## SAUSA300_1624, MutT/nudix family protein in Staphylococcus aureus

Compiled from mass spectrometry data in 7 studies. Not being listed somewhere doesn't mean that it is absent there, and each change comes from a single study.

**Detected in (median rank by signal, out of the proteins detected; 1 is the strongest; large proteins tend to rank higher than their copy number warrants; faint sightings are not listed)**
cultured cells | rank 470 of 1400 (7 studies, 200 to 790)

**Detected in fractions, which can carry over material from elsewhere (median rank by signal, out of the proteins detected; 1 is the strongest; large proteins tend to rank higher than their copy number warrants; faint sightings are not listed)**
cultured cells, culture medium | rank 360 of 1400 (1 study)

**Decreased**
16 h vs 3 h of growth — secreted proteins from Staphylococcus aureus USA300 LAC cultures grown in TSB — 2.4x (n=4)
growth on bovine serum vs growth on BHI — Staphylococcus aureus JE2 (MRSA) cultures grown on agar — 1.8x (n=5)
growth in milk vs growth on BHI — Staphylococcus aureus JE2 (MRSA) cultures grown on agar — 2.7x (n=5)